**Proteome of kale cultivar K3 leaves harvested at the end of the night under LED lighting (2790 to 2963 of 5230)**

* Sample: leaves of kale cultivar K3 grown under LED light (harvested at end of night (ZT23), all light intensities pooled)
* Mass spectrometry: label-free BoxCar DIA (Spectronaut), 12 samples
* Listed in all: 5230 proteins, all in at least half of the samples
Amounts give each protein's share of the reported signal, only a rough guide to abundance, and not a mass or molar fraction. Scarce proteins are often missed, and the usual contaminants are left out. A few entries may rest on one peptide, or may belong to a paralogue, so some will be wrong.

{"id": "A0A0D3BS25", "name": "Uncharacterized protein", "abundance (ppm)": 23}
{"id": "A0A0D3BB66", "name": "Protein ROOT HAIR DEFECTIVE 3 homolog", "abundance (ppm)": 23}
{"id": "A0A0D3DPH1", "name": "PABS domain-containing protein", "abundance (ppm)": 23}
{"id": "A0A0D3B7B7", "name": "Vesicle-fusing ATPase", "abundance (ppm)": 23}
{"id": "A0A0D3BNG7", "name": "Kinesin motor domain-containing protein", "abundance (ppm)": 23}
{"id": "A0A0D3DH15", "name": "Carboxypeptidase", "abundance (ppm)": 23}
{"id": "A0A0D3EAP0", "name": "Importin N-terminal domain-containing protein", "abundance (ppm)": 23}
{"id": "A0A0D2ZRD7", "name": "C2H2-type domain-containing protein", "abundance (ppm)": 23}
{"id": "A0A0D3BXX9", "name": "Uncharacterized protein", "abundance (ppm)": 23}
{"id": "A0A0D3DEL7", "name": "Ubiquitin carboxyl-terminal hydrolase", "abundance (ppm)": 23}
{"id": "A0A0D3BJQ6", "name": "Serine hydroxymethyltransferase", "abundance (ppm)": 23}
{"id": "A0A0D3EEI7", "name": "GalP_UDP_transf domain-containing protein", "abundance (ppm)": 23}
{"id": "A0A0D3D7E9", "name": "PPM-type phosphatase domain-containing protein", "abundance (ppm)": 23}
{"id": "A0A0D3AD37", "name": "WD_REPEATS_REGION domain-containing protein", "abundance (ppm)": 23}
{"id": "A0A0D3EGQ6", "name": "Protein EXORDIUM-like 2", "abundance (ppm)": 23}
{"id": "A0A0D3CNH8", "name": "Carboxypeptidase", "abundance (ppm)": 23}
{"id": "A0A0D3DAD6", "name": "Glutathione transferase", "abundance (ppm)": 23}
{"id": "A0A0D3BWP8", "name": "MI domain-containing protein", "abundance (ppm)": 23}
{"id": "A0A0D3CY84", "name": "Beta-N-acetylhexosaminidase", "abundance (ppm)": 23}
{"id": "A0A0D3D0R1", "name": "NAD(P)H-quinone oxidoreductase subunit O, chloroplastic", "abundance (ppm)": 23}
{"id": "A0A0D2ZRK8", "name": "50S ribosomal protein L13", "abundance (ppm)": 23}
{"id": "A0A0D3C395", "name": "Uncharacterized protein", "abundance (ppm)": 23}
{"id": "A0A0D3B0P8", "name": "diaminopimelate decarboxylase", "abundance (ppm)": 23}
{"id": "A0A0D2ZSL5", "name": "Pyridoxal phosphate homeostasis protein", "abundance (ppm)": 23}
{"id": "A0A0D3CQY6", "name": "PRA1 family protein", "abundance (ppm)": 23}
{"id": "A0A0D3C6F2", "name": "Cytochrome P450", "abundance (ppm)": 23}
{"id": "A0A0D3E8W1", "name": "RRM domain-containing protein", "abundance (ppm)": 23}
{"id": "A0A0D3ANT2", "name": "Trans-caffeoyl-CoA 3-O-methyltransferase", "abundance (ppm)": 23}
{"id": "A0A0D3A1Y4", "name": "Squalene synthase", "abundance (ppm)": 23}
{"id": "A0A0D3AWE7", "name": "V-type proton ATPase subunit", "abundance (ppm)": 23}
{"id": "A0A0D3AY78", "name": "Ribulose-phosphate 3-epimerase", "abundance (ppm)": 23}
{"id": "A0A0D3E251", "name": "TOG domain-containing protein", "abundance (ppm)": 23}
{"id": "A0A0D3EI34", "name": "C2H2-type domain-containing protein", "abundance (ppm)": 23}
{"id": "A0A0D3E2P3", "name": "Era-type G domain-containing protein", "abundance (ppm)": 23}
{"id": "A0A0D3CQ12", "name": "Exocyst subunit Exo70 family protein", "abundance (ppm)": 23}
{"id": "A0A0D2ZRK2", "name": "RNA helicase", "abundance (ppm)": 23}
{"id": "A0A0D3DK98", "name": "Aldehyde dehydrogenase", "abundance (ppm)": 23}
{"id": "A0A0D3DVQ0", "name": "CYTOSOL_AP domain-containing protein", "abundance (ppm)": 23}
{"id": "A0A0D3CUV4", "name": "Allyl alcohol dehydrogenase-like protein", "abundance (ppm)": 23}
{"id": "A0A0D3CWE6", "name": "Malic enzyme", "abundance (ppm)": 23}
{"id": "A0A0D3EA59", "name": "Peptidase_M48 domain-containing protein", "abundance (ppm)": 23}
{"id": "A0A0D3CMA5", "name": "Galactokinase", "abundance (ppm)": 23}
{"id": "A0A0D3A0Y0", "name": "OBG-type G domain-containing protein", "abundance (ppm)": 23}
{"id": "A0A0D3AKF7", "name": "CN hydrolase domain-containing protein", "abundance (ppm)": 23}
{"id": "A0A0D3CWL2", "name": "Aldedh domain-containing protein", "abundance (ppm)": 23}
{"id": "A0A0D3D9J0", "name": "Smr domain-containing protein", "abundance (ppm)": 23}
{"id": "A0A0D3ACT1", "name": "Cyclic nucleotide-binding domain-containing protein", "abundance (ppm)": 23}
{"id": "A0A0D3A8Z0", "name": "BSD2 cysteine rich domain-containing protein", "abundance (ppm)": 23}
{"id": "A0A0D3D9R0", "name": "Lon protease homolog 2, peroxisomal", "abundance (ppm)": 23}
{"id": "A0A0D3D4D2", "name": "Subtilisin-like protease", "abundance (ppm)": 23}
{"id": "A0A0D3AFE0", "name": "Germin-like protein", "abundance (ppm)": 23}
{"id": "A0A0D3AHS1", "name": "K Homology domain-containing protein", "abundance (ppm)": 23}
{"id": "A0A0D3B2N0", "name": "Uncharacterized protein", "abundance (ppm)": 23}
{"id": "A0A0D2ZQ35", "name": "ENTH domain-containing protein", "abundance (ppm)": 23}
{"id": "A0A0D3DUW3", "name": "Tubulin gamma chain", "abundance (ppm)": 23}
{"id": "A0A0D3BA71", "name": "SANT domain-containing protein", "abundance (ppm)": 23}
{"id": "A0A0D3BLK5", "name": "Fatty acyl-CoA reductase", "abundance (ppm)": 22}
{"id": "A0A0D3DC15", "name": "RNA ligase/cyclic nucleotide phosphodiesterase family protein", "abundance (ppm)": 22}
{"id": "A0A0D3AG68", "name": "Photosynthetic NDH subunit of lumenal location 3, chloroplastic", "abundance (ppm)": 22}
{"id": "A0A0D3CVB0", "name": "Prolyl-tRNA synthetase", "abundance (ppm)": 22}
{"id": "A0A0D3BK20", "name": "Ribosomal_L2_C domain-containing protein", "abundance (ppm)": 22}
{"id": "A0A0D3BNR1", "name": "Very-long-chain 3-oxoacyl-CoA synthase", "abundance (ppm)": 22}
{"id": "A0A0D3AFP2", "name": "MADS-box domain-containing protein", "abundance (ppm)": 22}
{"id": "A0A0D3DNF5", "name": "Serine/threonine-protein phosphatase", "abundance (ppm)": 22}
{"id": "A0A0D3CK13", "name": "DJ-1/PfpI domain-containing protein", "abundance (ppm)": 22}
{"id": "A0A0D3CLJ2", "name": "Threonine dehydratase", "abundance (ppm)": 22}
{"id": "A0A0D2ZTZ5", "name": "Lipoxygenase", "abundance (ppm)": 22}
{"id": "A0A0D3BJI7", "name": "MICOS complex subunit MIC60", "abundance (ppm)": 22}
{"id": "A0A0D3A3J5", "name": "Charged multivesicular body protein 4b", "abundance (ppm)": 22}
{"id": "A0A0D3DTS1", "name": "Aladin seven-bladed propeller domain-containing protein", "abundance (ppm)": 22}
{"id": "A0A0D3AYH3", "name": "4-coumarate--CoA ligase", "abundance (ppm)": 22}
{"id": "A0A0D3C9X3", "name": "AB hydrolase-1 domain-containing protein", "abundance (ppm)": 22}
{"id": "A0A0D3C6D1", "name": "3-phosphoshikimate 1-carboxyvinyltransferase", "abundance (ppm)": 22}
{"id": "A0A0D3DMS1", "name": "Pectate lyase", "abundance (ppm)": 22}
{"id": "A0A0D3DZH8", "name": "CCR4-Not complex component Not1 C-terminal domain-containing protein", "abundance (ppm)": 22}
{"id": "A0A0D3AHC7", "name": "Protein LURP-one-related 15", "abundance (ppm)": 22}
{"id": "A0A0D3EET1", "name": "2-hydroxyacyl-CoA lyase", "abundance (ppm)": 22}
{"id": "A0A0D3CTA1", "name": "S10_plectin domain-containing protein", "abundance (ppm)": 22}
{"id": "A0A0D3CPS9", "name": "GRAS domain-containing protein", "abundance (ppm)": 22}
{"id": "A0A0D3DRH6", "name": "Cytochrome b5 heme-binding domain-containing protein", "abundance (ppm)": 22}
{"id": "A0A0D3AM64", "name": "Usp domain-containing protein", "abundance (ppm)": 22}
{"id": "A0A0D3DYR9", "name": "zf-LSD1 domain-containing protein", "abundance (ppm)": 22}
{"id": "A0A0D3BED4", "name": "Senescence domain-containing protein", "abundance (ppm)": 22}
{"id": "A0A0D3CFP4", "name": "H15 domain-containing protein", "abundance (ppm)": 22}
{"id": "A0A0D3B097", "name": "Thioredoxin-like protein YLS8", "abundance (ppm)": 22}
{"id": "A0A0D3BCA6", "name": "Serine/threonine-protein phosphatase", "abundance (ppm)": 22}
{"id": "A0A0D3CWB1", "name": "5-formyltetrahydrofolate cyclo-ligase", "abundance (ppm)": 22}
{"id": "A0A0D3DXD1", "name": "Pectate lyase", "abundance (ppm)": 22}
{"id": "A0A0D3C261", "name": "PITH domain-containing protein", "abundance (ppm)": 22}
{"id": "A0A0D3D5Z5", "name": "Lipase_GDSL domain-containing protein", "abundance (ppm)": 22}
{"id": "A0A0D3B5V1", "name": "Jacalin-type lectin domain-containing protein", "abundance (ppm)": 22}
{"id": "A0A0D3CL23", "name": "T-complex protein 1 subunit eta", "abundance (ppm)": 22}
{"id": "A0A0D3CU91", "name": "Str_synth domain-containing protein", "abundance (ppm)": 22}
{"id": "A0A0D3BQ50", "name": "BEACH-type PH domain-containing protein", "abundance (ppm)": 22}
{"id": "A0A0D3BV38", "name": "E1_dh domain-containing protein", "abundance (ppm)": 22}
{"id": "A0A0D3DJM1", "name": "RRM domain-containing protein", "abundance (ppm)": 22}
{"id": "A0A0D3EGH6", "name": "40S ribosomal protein S6", "abundance (ppm)": 22}
{"id": "A0A0D3BGS1", "name": "Acid phosphatase", "abundance (ppm)": 22}
{"id": "A0A0D3CJC9", "name": "Dihydrolipoyl dehydrogenase", "abundance (ppm)": 22}
{"id": "A0A0D3B3S7", "name": "Uncharacterized protein", "abundance (ppm)": 22}
{"id": "A0A0D3EBG9", "name": "FAS1 domain-containing protein", "abundance (ppm)": 22}
{"id": "A0A0D3DGJ7", "name": "Uncharacterized protein", "abundance (ppm)": 22}
{"id": "A0A0D3AEV7", "name": "Ribos_L4_asso_C domain-containing protein", "abundance (ppm)": 22}
{"id": "A0A0D3AC04", "name": "Cell differentiation protein rcd1", "abundance (ppm)": 22}
{"id": "A0A0D3AIZ2", "name": "PCI domain-containing protein", "abundance (ppm)": 22}
{"id": "A0A0D3BPZ8", "name": "Nsp1_C domain-containing protein", "abundance (ppm)": 22}
{"id": "A0A0D3ACN9", "name": "Uncharacterized protein", "abundance (ppm)": 22}
{"id": "A0A0D3BTQ9", "name": "DYW_deaminase domain-containing protein", "abundance (ppm)": 22}
{"id": "A0A0D3C1T0", "name": "Replication protein A C-terminal domain-containing protein", "abundance (ppm)": 22}
{"id": "A0A0D3BMF9", "name": "7-dehydrocholesterol reductase", "abundance (ppm)": 22}
{"id": "A0A0D3ECB5", "name": "WD_REPEATS_REGION domain-containing protein", "abundance (ppm)": 22}
{"id": "A0A0D3BH60", "name": "ARID domain-containing protein", "abundance (ppm)": 22}
{"id": "A0A0D3D8W2", "name": "Protein kinase domain-containing protein", "abundance (ppm)": 22}
{"id": "A0A0D3C4S4", "name": "TPR_REGION domain-containing protein", "abundance (ppm)": 22}
{"id": "A0A0D3DC66", "name": "Uncharacterized protein", "abundance (ppm)": 22}
{"id": "A0A0D3CBA3", "name": "O-phosphoserine phosphohydrolase", "abundance (ppm)": 22}
{"id": "A0A0D3CIA6", "name": "YGGT family protein", "abundance (ppm)": 22}
{"id": "A0A0D3B7F8", "name": "RPN13_C domain-containing protein", "abundance (ppm)": 22}
{"id": "A0A0D3BY65", "name": "D-fructose-1,6-bisphosphate 1-phosphohydrolase", "abundance (ppm)": 22}
{"id": "A0A0D3A2P1", "name": "Uncharacterized protein", "abundance (ppm)": 22}
{"id": "A0A0D3AI27", "name": "Ribonuclease", "abundance (ppm)": 21}
{"id": "A0A0D3ASU0", "name": "Uncharacterized protein", "abundance (ppm)": 21}
{"id": "A0A0D3CV63", "name": "AB hydrolase-1 domain-containing protein", "abundance (ppm)": 21}
{"id": "A0A0D3BYZ6", "name": "Lipase_3 domain-containing protein", "abundance (ppm)": 21}
{"id": "A0A0D3EFL1", "name": "SWIB domain-containing protein", "abundance (ppm)": 21}
{"id": "A0A0D3CV69", "name": "BTB domain-containing protein", "abundance (ppm)": 21}
{"id": "A0A0D3EAH6", "name": "Pyruvate kinase", "abundance (ppm)": 21}
{"id": "A0A0D3CNY1", "name": "Sec3-PIP2_bind domain-containing protein", "abundance (ppm)": 21}
{"id": "A0A0D3CMC6", "name": "Shikimate dehydrogenase", "abundance (ppm)": 21}
{"id": "A0A0D3AEB0", "name": "Retinoblastoma-related protein", "abundance (ppm)": 21}
{"id": "A0A0D3CXC2", "name": "Uncharacterized protein", "abundance (ppm)": 21}
{"id": "A0A0D3AIM7", "name": "ENTH domain-containing protein", "abundance (ppm)": 21}
{"id": "A0A0D3DIE3", "name": "CRM domain-containing protein", "abundance (ppm)": 21}
{"id": "A0A0D3A4R5", "name": "Cytochrome-c oxidase/ electron carrier", "abundance (ppm)": 21}
{"id": "A0A0D3BY50", "name": "Diphosphomevalonate decarboxylase", "abundance (ppm)": 21}
{"id": "A0A0D3E7Z9", "name": "DNA damage-binding protein 1", "abundance (ppm)": 21}
{"id": "A0A0D3BSF1", "name": "GLTP domain-containing protein", "abundance (ppm)": 21}
{"id": "A0A0D3C670", "name": "Ribosomal protein L30 ferredoxin-like fold domain-containing protein", "abundance (ppm)": 21}
{"id": "A0A0D3C7N5", "name": "TAF domain-containing protein", "abundance (ppm)": 21}
{"id": "A0A0D3A391", "name": "Subtilisin-like protease SBT2.6", "abundance (ppm)": 21}
{"id": "A0A0D3B004", "name": "exoribonuclease II", "abundance (ppm)": 21}
{"id": "A0A0D3A7W6", "name": "1-deoxy-D-xylulose-5-phosphate synthase", "abundance (ppm)": 21}
{"id": "A0A0D3CN76", "name": "DJ-1/PfpI domain-containing protein", "abundance (ppm)": 21}
{"id": "A0A0D3E012", "name": "AB hydrolase-1 domain-containing protein", "abundance (ppm)": 21}
{"id": "A0A0D3B373", "name": "RING-type E3 ubiquitin transferase", "abundance (ppm)": 21}
{"id": "A0A0D3DVQ1", "name": "Uncharacterized protein", "abundance (ppm)": 21}
{"id": "A0A0D3AJ74", "name": "Clp R domain-containing protein", "abundance (ppm)": 21}
{"id": "A0A0D3B6T7", "name": "AAI domain-containing protein", "abundance (ppm)": 21}
{"id": "A0A0D3DLG3", "name": "Cytochrome b561 and DOMON domain-containing protein", "abundance (ppm)": 21}
{"id": "A0A0D3B7P7", "name": "Ribosomal RNA small subunit methyltransferase G", "abundance (ppm)": 21}
{"id": "A0A0D3DGT5", "name": "Thioredoxin domain-containing protein", "abundance (ppm)": 21}
{"id": "A0A0D3D546", "name": "Beta-amylase", "abundance (ppm)": 21}
{"id": "A0A0D3A1L0", "name": "NYN domain-containing protein", "abundance (ppm)": 21}
{"id": "A0A0D3C073", "name": "mitogen-activated protein kinase kinase", "abundance (ppm)": 21}
{"id": "A0A0D3AI82", "name": "CTLH domain-containing protein", "abundance (ppm)": 21}
{"id": "A0A0D3AZJ9", "name": "MoCF_biosynth domain-containing protein", "abundance (ppm)": 21}
{"id": "A0A0D3DQY3", "name": "14_3_3 domain-containing protein", "abundance (ppm)": 21}
{"id": "A0A0D3ED36", "name": "cathepsin H", "abundance (ppm)": 21}
{"id": "A0A0D3DMQ9", "name": "MHD domain-containing protein", "abundance (ppm)": 21}
{"id": "A0A0D3D1B4", "name": "alcohol dehydrogenase", "abundance (ppm)": 21}
{"id": "A0A0D3B0N4", "name": "Malic enzyme", "abundance (ppm)": 21}
{"id": "A0A0D3D235", "name": "Uncharacterized protein", "abundance (ppm)": 21}
{"id": "A0A0D2ZSR9", "name": "GST N-terminal domain-containing protein", "abundance (ppm)": 21}
{"id": "A0A0D3E5A2", "name": "Aldo_ket_red domain-containing protein", "abundance (ppm)": 21}
{"id": "A0A0D3B637", "name": "Protein kinase domain-containing protein", "abundance (ppm)": 21}
{"id": "A0A0D3DH24", "name": "MI domain-containing protein", "abundance (ppm)": 21}
{"id": "A0A0D2ZRI5", "name": "Protein-serine/threonine phosphatase", "abundance (ppm)": 21}
{"id": "A0A0D3EGC2", "name": "argininosuccinate lyase", "abundance (ppm)": 21}
{"id": "A0A0D3DHN3", "name": "SWIB domain-containing protein", "abundance (ppm)": 21}
{"id": "A0A0D3CU35", "name": "HMA domain-containing protein", "abundance (ppm)": 21}
{"id": "A0A0D3CC24", "name": "VHS domain-containing protein", "abundance (ppm)": 21}
{"id": "A0A0D3E5R1", "name": "Amino_oxidase domain-containing protein", "abundance (ppm)": 21}
{"id": "A0A0D3E770", "name": "HABP4_PAI-RBP1 domain-containing protein", "abundance (ppm)": 21}
{"id": "A0A0D3D2J7", "name": "60S ribosomal protein L31", "abundance (ppm)": 21}